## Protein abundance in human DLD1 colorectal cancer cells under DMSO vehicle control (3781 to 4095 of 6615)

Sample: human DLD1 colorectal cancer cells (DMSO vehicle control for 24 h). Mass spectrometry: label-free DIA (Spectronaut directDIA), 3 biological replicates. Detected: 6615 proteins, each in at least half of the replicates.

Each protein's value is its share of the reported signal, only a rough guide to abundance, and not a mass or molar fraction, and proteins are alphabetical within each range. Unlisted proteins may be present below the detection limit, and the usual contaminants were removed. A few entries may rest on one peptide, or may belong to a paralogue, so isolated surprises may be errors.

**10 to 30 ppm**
  ABITRAM (Protein Abitram) [Q9NX38]
  ABLIM1 (Actin-binding LIM protein 1) [O14639]
  ACADS (Short-chain specific acyl-CoA dehydrogenase, mitochondrial) [P16219]
  ACTR5 (Actin-related protein 5) [Q9H9F9]
  ADAP1 (Arf-GAP with dual PH domain-containing protein 1) [O75689]
  ADGRG1 (Adhesion G-protein coupled receptor G1) [Q9Y653]
  AGO2 (Protein argonaute-2) [Q9UKV8]
  AJUBA (LIM domain-containing protein ajuba) [Q96IF1]
  ALG2 (Alpha-1,3/1,6-mannosyltransferase ALG2) [Q9H553]
  ALKBH5 (RNA demethylase ALKBH5) [Q6P6C2]
  ALKBH7 (Alpha-ketoglutarate-dependent dioxygenase alkB homolog 7, mitochondrial) [Q9BT30]
  ALS2CL (ALS2 C-terminal-like protein) [Q60I27]
  AMFR (E3 ubiquitin-protein ligase AMFR) [Q9UKV5]
  ANKLE2 (Ankyrin repeat and LEM domain-containing protein 2) [Q86XL3]
  ANKS1A (Ankyrin repeat and SAM domain-containing protein 1A) [Q92625]
  APLP2 (Amyloid beta precursor like protein 2) [Q06481]
  APOE (Apolipoprotein E) [P02649]
  APOL2 (Apolipoprotein L2) [J3KQL8]
  ARAF (Serine/threonine-protein kinase A-Raf) [P10398]
  ARFGAP3 (ADP-ribosylation factor GTPase-activating protein 3) [Q9NP61]
  ARFGEF1 (Brefeldin A-inhibited guanine nucleotide-exchange protein 1) [Q9Y6D6]
  ARHGAP26 (Rho GTPase-activating protein 26) [Q9UNA1]
  ARHGAP32 (Rho GTPase-activating protein 32) [A7KAX9]
  ATE1 (Arginyl-tRNA--protein transferase 1) [O95260]
  ATM (Serine-protein kinase ATM) [Q13315]
  ATP5MF (ATP synthase F(0) complex subunit f, mitochondrial) [P56134]
  AURKB (Aurora kinase B) [Q96GD4]
  BCAS2 (Pre-mRNA-splicing factor SPF27) [O75934]
  BCL7C (B-cell CLL/lymphoma 7 protein family member C) [Q8WUZ0]
  BRCC3 (Lys-63-specific deubiquitinase BRCC36) [P46736]
  BRK1 (Protein BRICK1) [Q8WUW1]
  BTN2A1 (Butyrophilin subfamily 2 member A1) [Q7KYR7]
  C11orf68 (UPF0696 protein C11orf68) [Q9H3H3]
  C1GALT1 (Glycoprotein-N-acetylgalactosamine 3-beta-galactosyltransferase 1) [Q9NS00]
  C6orf132 (Uncharacterized protein C6orf132) [Q5T0Z8]
  CAP2 (Adenylyl cyclase-associated protein 2) [P40123]
  CASP7 (Caspase-7) [P55210]
  CAVIN1 (Caveolae-associated protein 1) [Q6NZI2]
  CBX1 (Chromobox protein homolog 1) [P83916]
  CCDC185 (Coiled-coil domain-containing protein 185) [Q8N715]
  CCND1 (G1/S-specific cyclin-D1) [P24385]
  CD55 (Complement decay-accelerating factor) [P08174]
  CDK5RAP1 (Mitochondrial tRNA methylthiotransferase CDK5RAP1) [Q96SZ6]
  CDK6 (Cyclin-dependent kinase 6) [Q00534]
  CEP76 (Centrosomal protein of 76 kDa) [Q8TAP6]
  CFAP97 (Cilia- and flagella-associated protein 97) [Q9P2B7]
  CGGBP1 (CGG triplet repeat-binding protein 1) [Q9UFW8]
  CHD8 (Chromodomain-helicase-DNA-binding protein 8) [Q9HCK8]
  CHUK (Inhibitor of nuclear factor kappa-B kinase subunit alpha) [O15111]
  CNKSR1 (Connector enhancer of kinase suppressor of ras 1) [Q969H4]
  CNNM3 (Metal transporter CNNM3) [Q8NE01]
  CNOT2 (CCR4-NOT transcription complex subunit 2) [Q9NZN8]
  COA3 (Cytochrome c oxidase assembly factor 3 homolog, mitochondrial) [Q9Y2R0]
  COG2 (Conserved oligomeric Golgi complex subunit 2) [Q14746]
  COG8 (Conserved oligomeric Golgi complex subunit 8) [Q96MW5]
  COMMD2 (COMM domain-containing protein 2) [Q86X83]
  CPNE2 (Copine-2) [Q96FN4]
  CPPED1 (Serine/threonine-protein phosphatase CPPED1) [Q9BRF8]
  CRLF3 (Cytokine receptor-like factor 3) [Q8IUI8]
  CTH (Cystathionine gamma-lyase) [P32929]
  CTNNAL1 (Alpha-catulin) [Q9UBT7]
  CTU2 (Cytoplasmic tRNA 2-thiolation protein 2) [Q2VPK5]
  CUTA (Protein CutA) [O60888]
  CYP2S1 (Cytochrome P450 2S1) [Q96SQ9]
  CYTH2 (Cytohesin-2) [Q99418]
  DAGLB (Diacylglycerol lipase-beta) [Q8NCG7]
  DAXX (Death domain-associated protein 6) [Q9UER7]
  DCAF11 (DDB1- and CUL4-associated factor 11) [Q8TEB1]
  DDR1 (Epithelial discoidin domain-containing receptor 1) [Q08345]
  DFFB (DNA fragmentation factor subunit beta) [O76075]
  DHX35 (Probable ATP-dependent RNA helicase DHX35) [Q9H5Z1]
  DIS3L2 (DIS3-like exonuclease 2) [Q8IYB7]
  DLGAP4 (Disks large-associated protein 4) [Q9Y2H0]
  DMAP1 (DNA methyltransferase 1-associated protein 1) [Q9NPF5]
  DNAH7 (Dynein axonemal heavy chain 7) [Q8WXX0]
  DST (Dystonin) [Q03001]
  DTWD2 (tRNA-uridine aminocarboxypropyltransferase 2) [Q8NBA8]
  ECD (Protein ecdysoneless homolog) [O95905]
  ECE1 (Endothelin-converting enzyme 1) [P42892]
  ECSIT (Evolutionarily conserved signaling intermediate in Toll pathway, mitochondrial) [Q9BQ95]
  EEF2K (Eukaryotic elongation factor 2 kinase) [O00418]
  ELF1 (ETS-related transcription factor Elf-1) [P32519]
  ELOA (Elongin-A) [A0A024RAC6]
  ELOVL1 (Very long chain fatty acid elongase 1) [Q9BW60]
  EMC4 (ER membrane protein complex subunit 4) [Q5J8M3]
  EPHB2 (Ephrin type-B receptor 2) [P29323]
  EPS15 (Epidermal growth factor receptor substrate 15) [P42566]
  ERG28 (Ergosterol biosynthetic protein 28 homolog) [Q9UKR5]
  ERLEC1 (Endoplasmic reticulum lectin 1) [Q96DZ1]
  EXOC6 (Exocyst complex component 6) [Q8TAG9]
  EXT2 (Exostosin-2) [Q93063]
  EYA3 (Protein phosphatase EYA3) [Q99504]
  FAM133B (Protein FAM133B) [Q5BKY9]
  FAM32A (Protein FAM32A) [Q9Y421]
  FNBP4 (Formin-binding protein 4) [Q8N3X1]
  FOXK1 (Forkhead box protein K1) [P85037]
  FRYL (Protein furry homolog-like) [O94915]
  FUNDC2 (FUN14 domain-containing protein 2) [Q9BWH2]
  GALK2 (N-acetylgalactosamine kinase) [Q01415]
  GALNT1 (Polypeptide N-acetylgalactosaminyltransferase 1) [Q10472]
  GALNT12 (Polypeptide N-acetylgalactosaminyltransferase 12) [Q8IXK2]
  GAN (Gigaxonin) [Q9H2C0]
  GATD1 (Glutamine amidotransferase-like class 1 domain-containing protein 1) [Q8NB37]
  GATD3 (Glutamine amidotransferase-like class 1 domain-containing protein 3, mitochondrial) [P0DPI2]
  GCNT7 (Beta-1,3-galactosyl-O-glycosyl-glycoprotein beta-1,6-N-acetylglucosaminyltransferase 7) [A0A087WZE6]
  GDE1 (Glycerophosphodiester phosphodiesterase 1) [Q9NZC3]
  GLB1L2 (Beta-galactosidase-1-like protein 2) [Q8IW92]
  GNG5 (Guanine nucleotide-binding protein G(I)/G(S)/G(O) subunit gamma-5) [P63218]
  GPAA1 (GPI-anchor transamidase component GPAA1) [O43292]
  GPN3 (GPN-loop GTPase 3) [Q9UHW5]
  GPR89A/GPR89B (Golgi pH regulator A) [B7ZAQ6]
  GTF2H4 (General transcription factor IIH subunit 4) [Q92759]
  H3-3A (Histone H3.3) [P84243]
  HDAC4 (Histone deacetylase 4) [P56524]
  HIRIP3 (HIRA-interacting protein 3) [Q9BW71]
  HPCAL1 (Hippocalcin-like protein 1) [P37235]
  HSPA13 (Heat shock 70 kDa protein 13) [P48723]
  IKBKB (Inhibitor of nuclear factor kappa-B kinase subunit beta) [O14920]
  INCENP (Inner centromere protein) [Q9NQS7]
  INTS10 (Integrator complex subunit 10) [Q9NVR2]
  IRF2BP1 (Interferon regulatory factor 2-binding protein 1) [Q8IU81]
  KCNMB2 (Calcium-activated potassium channel subunit beta-2) [Q9Y691]
  KIAA1143 (Uncharacterized protein KIAA1143) [Q96AT1]
  KIAA1217 (Sickle tail protein homolog) [Q5T5P2]
  KIDINS220 (Kinase D-interacting substrate of 220 kDa) [Q9ULH0]
  LAMTOR4 (Ragulator complex protein LAMTOR4) [Q0VGL1]
  LCMT1 (Leucine carboxyl methyltransferase 1) [Q9UIC8]
  LEO1 (RNA polymerase-associated protein LEO1) [Q8WVC0]
  LIG3 (DNA ligase 3) [P49916]
  LLPH (Protein LLP homolog) [Q9BRT6]
  LPCAT2 (Lysophosphatidylcholine acyltransferase 2) [Q7L5N7]
  LRCH4 (Leucine-rich repeat and calponin homology domain-containing protein 4) [O75427]
  LSM5 (U6 snRNA-associated Sm-like protein LSm5) [Q9Y4Y9]
  MACC1 (Metastasis-associated in colon cancer protein 1) [Q6ZN28]
  MAN2A1 (Alpha-mannosidase 2) [Q16706]
  MAPRE3 (Microtubule-associated protein RP/EB family member 3) [Q9UPY8]
  ME3 (NADP-dependent malic enzyme, mitochondrial) [Q16798]
  MED14 (Mediator of RNA polymerase II transcription subunit 14) [O60244]
  METTL14 (N(6)-adenosine-methyltransferase non-catalytic subunit METTL14) [Q9HCE5]
  MFSD8 (Major facilitator superfamily domain-containing protein 8) [A0A286YEV4]
  MGAT1 (Alpha-1,3-mannosyl-glycoprotein 2-beta-N-acetylglucosaminyltransferase) [P26572]
  MGAT5 (Alpha-1,6-mannosylglycoprotein 6-beta-N-acetylglucosaminyltransferase A) [Q09328]
  MGME1 (Mitochondrial genome maintenance exonuclease 1) [Q9BQP7]
  MICAL2 ([F-actin]-monooxygenase MICAL2) [O94851]
  MIGA1 (Mitoguardin 1) [Q8NAN2]
  MPHOSPH6 (M-phase phosphoprotein 6) [Q99547]
  MRPL18 (Large ribosomal subunit protein uL18m) [Q9H0U6]
  MRPL49 (Large ribosomal subunit protein mL49) [Q13405]
  MST1R (Macrophage-stimulating protein receptor) [Q04912]
  MTFR1L (Mitochondrial fission regulator 1-like) [Q9H019]
  MTMR6 (Phosphatidylinositol-3,5-bisphosphate 3-phosphatase MTMR6) [Q9Y217]
  MYH11 (Myosin-11) [P35749]
  MYO1E (Unconventional myosin-Ie) [Q12965]
  MYO9B (Unconventional myosin-IXb) [Q13459]
  MZT2B (Mitotic-spindle organizing protein 2B) [Q6NZ67]
  NAA30 (N-alpha-acetyltransferase 30) [Q147X3]
  NAA35 (N-alpha-acetyltransferase 35, NatC auxiliary subunit) [Q5VZE5]
  NAB2 (NGFI-A-binding protein 2) [Q15742]
  NABP2 (SOSS complex subunit B1) [Q9BQ15]
  NCAPD3 (Condensin-2 complex subunit D3) [P42695]
  NDUFAF7 (Protein arginine methyltransferase NDUFAF7, mitochondrial) [Q7L592]
  NDUFS4 (NADH dehydrogenase [ubiquinone] iron-sulfur protein 4, mitochondrial) [O43181]
  NDUFS8 (NADH dehydrogenase [ubiquinone] iron-sulfur protein 8, mitochondrial) [O00217]
  NECAP1 (Adaptin ear-binding coat-associated protein 1) [Q8NC96]
  NEK7 (Serine/threonine-protein kinase Nek7) [Q8TDX7]
  NELFCD (Negative elongation factor C/D) [Q8IXH7]
  NFIC (Nuclear factor 1 C-type) [P08651]
  NFKB2 (Nuclear factor NF-kappa-B p100 subunit) [Q00653]
  NMNAT1 (Nicotinamide/nicotinic acid mononucleotide adenylyltransferase 1) [Q9HAN9]
  NPEPL1 (Probable aminopeptidase NPEPL1) [Q8NDH3]
  NSMCE4A (Non-structural maintenance of chromosomes element 4 homolog A) [Q9NXX6]
  NSUN5 (28S rRNA (cytosine-C(5))-methyltransferase) [Q96P11]
  NUBP1 (Cytosolic Fe-S cluster assembly factor NUBP1) [P53384]
  OSBPL11 (Oxysterol-binding protein-related protein 11) [Q9BXB4]
  OTUD6B (Deubiquitinase OTUD6B) [A0A087X0W9]
  OTULIN (Ubiquitin thioesterase otulin) [Q96BN8]
  OXSM (3-oxoacyl-[acyl-carrier-protein] synthase, mitochondrial) [Q9NWU1]
  PARG (Poly(ADP-ribose) glycohydrolase) [Q86W56]
  PAXX (Protein PAXX) [Q9BUH6]
  PBXIP1 (Pre-B-cell leukemia transcription factor-interacting protein 1) [Q96AQ6]
  PDIA5 (Protein disulfide-isomerase A5) [Q14554]
  PDPK1 (3-phosphoinositide-dependent protein kinase 1) [O15530]
  PHF8 (Histone lysine demethylase PHF8) [Q9UPP1]
  PI4K2A (Phosphatidylinositol 4-kinase type 2-alpha) [Q9BTU6]
  PI4KA (Phosphatidylinositol 4-kinase alpha) [P42356]
  PIAS1 (E3 SUMO-protein ligase PIAS1) [O75925]
  PIK3C2A (Phosphatidylinositol 4-phosphate 3-kinase C2 domain-containing subunit alpha) [O00443]
  PIK3C2B (Phosphatidylinositol 4-phosphate 3-kinase C2 domain-containing subunit beta) [O00750]
  PITPNA (Phosphatidylinositol transfer protein alpha isoform) [Q00169]
  PKN1 (Serine/threonine-protein kinase N1) [Q16512]
  POGLUT1 (Protein O-glucosyltransferase 1) [Q8NBL1]
  POLRMT (DNA-directed RNA polymerase, mitochondrial) [O00411]
  POM121C (Nuclear envelope pore membrane protein POM 121C) [A8CG34]
  PPIL2 (RING-type E3 ubiquitin-protein ligase PPIL2) [Q13356]
  PPIP5K2 (Inositol hexakisphosphate and diphosphoinositol-pentakisphosphate kinase 2) [O43314]
  PPM1H (Protein phosphatase 1H) [Q9ULR3]
  PPOX (Protoporphyrinogen oxidase) [P50336]
  PPP1R9A (Neurabin-1) [Q9ULJ8]
  PPP2R2D (Serine/threonine-protein phosphatase 2A 55 kDa regulatory subunit B delta isoform) [Q66LE6]
  PRKD2 (Serine/threonine-protein kinase D2) [Q9BZL6]
  PRKRIP1 (PRKR-interacting protein 1) [Q9H875]
  PRMT9 (Protein arginine N-methyltransferase 9) [Q6P2P2]
  PRNP (Major prion protein) [P04156]
  PRR12 (Proline-rich protein 12) [Q9ULL5]
  PRXL2A (Peroxiredoxin-like 2A) [Q9BRX8]
  PTGR2 (Prostaglandin reductase 2) [Q8N8N7]
  QPCTL (Glutaminyl-peptide cyclotransferase-like protein) [Q9NXS2]
  RAB22A (Ras-related protein Rab-22A) [Q9UL26]
  RAB3IL1 (Guanine nucleotide exchange factor for Rab-3A) [Q8TBN0]
  RAB3IP (Rab-3A-interacting protein) [Q96QF0]
  RAB5B (Ras-related protein Rab-5B) [P61020]
  RABEP2 (Rab GTPase-binding effector protein 2) [Q9H5N1]
  RALGAPB (Ral GTPase-activating protein subunit beta) [Q86X10]
  RAP2C (Ras-related protein Rap-2c) [Q9Y3L5]
  RAPH1 (Ras-associated and pleckstrin homology domains-containing protein 1) [Q70E73]
  RBFOX2 (RNA binding protein fox-1 homolog 2) [O43251]
  RBM23 (Probable RNA-binding protein 23) [Q86U06]
  RBM33 (RNA-binding protein 33) [Q96EV2]
  RBM7 (RNA-binding protein 7) [Q9Y580]
  RBPJ (Recombining binding protein suppressor of hairless) [Q06330]
  RCC1L (RCC1-like G exchanging factor-like protein) [Q96I51]
  RCOR3 (REST corepressor 3) [Q9P2K3]
  REL (Proto-oncogene c-Rel) [Q04864]
  RFX1 (MHC class II regulatory factor RFX1) [P22670]
  RGL2 (Ral guanine nucleotide dissociation stimulator-like 2) [O15211]
  RHOBTB3 (Rho-related BTB domain-containing protein 3) [O94955]
  RING1 (E3 ubiquitin-protein ligase RING1) [Q06587]
  RINT1 (RAD50-interacting protein 1) [Q6NUQ1]
  RLF (Zinc finger protein Rlf) [Q13129]
  RNF113A (E3 ubiquitin-protein ligase RNF113A) [O15541]
  ROMO1 (Reactive oxygen species modulator 1) [P60602]
  RPP25L (Ribonuclease P protein subunit p25-like protein) [Q8N5L8]
  RPRD2 (Regulation of nuclear pre-mRNA domain-containing protein 2) [Q5VT52]
  RRAS2 (Ras-related protein R-Ras2) [P62070]
  RRP7A (Ribosomal RNA-processing protein 7 homolog A) [Q9Y3A4]
  RWDD4 (RWD domain-containing protein 4) [Q6NW29]
  SAP130 (Histone deacetylase complex subunit SAP130) [Q9H0E3]
  SAR1B (Small COPII coat GTPase SAR1B) [Q9Y6B6]
  SARM1 (NAD(+) hydrolase SARM1) [Q6SZW1]
  SCAMP2 (Secretory carrier-associated membrane protein 2) [O15127]
  SEC14L2 (SEC14-like protein 2) [O76054]
  SEC24D (Protein transport protein Sec24D) [O94855]
  SELENOI (Ethanolaminephosphotransferase 1) [Q9C0D9]
  SFSWAP (Splicing factor, suppressor of white-apricot homolog) [Q12872]
  SH2D4B (SH2 domain-containing protein 4B) [Q5SQS7]
  SH3GL2 (Endophilin-A1) [Q99962]
  SIPA1L1 (Signal-induced proliferation-associated 1-like protein 1) [O43166]
  SKIC2 (Superkiller complex protein 2) [Q15477]
  SLC35A2 (UDP-galactose translocator) [P78381]
  SLC4A7 (Sodium bicarbonate cotransporter 3) [Q9Y6M7]
  SLC5A3 (Sodium/myo-inositol cotransporter) [P53794]
  SMAD2 (Mothers against decapentaplegic homolog 2) [Q15796]
  SMC6 (Structural maintenance of chromosomes protein 6) [Q96SB8]
  SMG6 (Telomerase-binding protein EST1A) [Q86US8]
  SMG9 (Nonsense-mediated mRNA decay factor SMG9) [Q9H0W8]
  SMIM20 (Small integral membrane protein 20) [Q8N5G0]
  SMPD4 (Sphingomyelin phosphodiesterase 4) [Q9NXE4]
  SNX8 (Sorting nexin-8) [Q9Y5X2]
  SPAG1 (Sperm-associated antigen 1) [Q07617]
  SPIN1 (Spindlin-1) [Q9Y657]
  SSU72 (RNA polymerase II subunit A C-terminal domain phosphatase SSU72) [Q9NP77]
  STAT5B (Signal transducer and activator of transcription 5B) [P51692]
  STX17 (Syntaxin-17) [P56962]
  STX18 (Syntaxin-18) [Q9P2W9]
  SVIP (Small VCP/p97-interacting protein) [Q8NHG7]
  SYAP1 (Synapse-associated protein 1) [Q96A49]
  TADA1 (Transcriptional adapter 1) [Q96BN2]
  TAF4 (Transcription initiation factor TFIID subunit 4) [O00268]
  TAX1BP1 (Tax1-binding protein 1) [Q86VP1]
  TBCD (Tubulin-specific chaperone D) [Q9BTW9]
  TENM3 (Teneurin-3) [Q9P273]
  TENT4B (Terminal nucleotidyltransferase 4B) [Q8NDF8]
  TEX10 (Testis-expressed protein 10) [Q9NXF1]
  TFB1M (Dimethyladenosine transferase 1, mitochondrial) [Q8WVM0]
  TIMELESS (Protein timeless homolog) [Q9UNS1]
  TJAP1 (Tight junction-associated protein 1) [Q5JTD0]
  TMED1 (Transmembrane emp24 domain-containing protein 1) [Q13445]
  TMEM11 (Transmembrane protein 11, mitochondrial) [P17152]
  TMEM245 (Transmembrane protein 245) [Q9H330]
  TMEM256 (Transmembrane protein 256) [Q8N2U0]
  TNPO2 (Transportin-2) [O14787]
  TOP3A (DNA topoisomerase 3-alpha) [Q13472]
  TPM2 (Tropomyosin beta chain) [P07951]
  TPX2 (Targeting protein for Xklp2) [Q9ULW0]
  TRIM27 (Zinc finger protein RFP) [P14373]
  TRIM56 (E3 ubiquitin-protein ligase TRIM56) [Q9BRZ2]
  TSEN15 (tRNA-splicing endonuclease subunit Sen15) [A0A2R8Y5L0]
  TUBGCP2 (Gamma-tubulin complex component 2) [Q9BSJ2]
  TUSC2 (Tumor suppressor candidate 2) [O75896]
  TUT1 (Speckle targeted PIP5K1A-regulated poly(A) polymerase) [Q9H6E5]
  TXNL4A (Thioredoxin-like protein 4A) [P83876]
  UBE2L6 (Ubiquitin/ISG15-conjugating enzyme E2 L6) [O14933]
  UBE2R2 (Ubiquitin-conjugating enzyme E2 R2) [Q712K3]
  UBIAD1 (UbiA prenyltransferase domain-containing protein 1) [Q9Y5Z9]
  UBR1 (E3 ubiquitin-protein ligase UBR1) [Q8IWV7]
  UBXN7 (UBX domain-containing protein 7) [O94888]
  URGCP (Up-regulator of cell proliferation) [Q8TCY9]
  USP16 (Ubiquitin carboxyl-terminal hydrolase 16) [Q9Y5T5]
  USP4 (Ubiquitin carboxyl-terminal hydrolase 4) [Q13107]
  VEZT (Vezatin) [F8W8C2]
  VIL1 (Villin-1) [P09327]
  WASL (Actin nucleation-promoting factor WASL) [O00401]
  WDR6 (tRNA (34-2'-O)-methyltransferase regulator WDR6) [Q9NNW5]
  WIPI2 (WD repeat domain phosphoinositide-interacting protein 2) [Q9Y4P8]
  XRCC1 (DNA repair protein XRCC1) [P18887]
  XRN1 (5'-3' exoribonuclease 1) [Q8IZH2]
  YIF1A (Protein YIF1A) [O95070]
  YIPF6 (Protein YIPF6) [Q96EC8]
  YLPM1 (YLP motif-containing protein 1) [P49750]
  ZBTB7A (Zinc finger and BTB domain-containing protein 7A) [O95365]
  ZCCHC9 (Zinc finger CCHC domain-containing protein 9) [Q8N567]
  ZGPAT (Zinc finger CCCH-type with G patch domain-containing protein) [Q8N5A5]
  ZMYM2 (Zinc finger MYM-type protein 2) [Q9UBW7]
  ZMYM4 (Zinc finger MYM-type protein 4) [Q5VZL5]
  ZNF740 (Zinc finger protein 740) [Q8NDX6]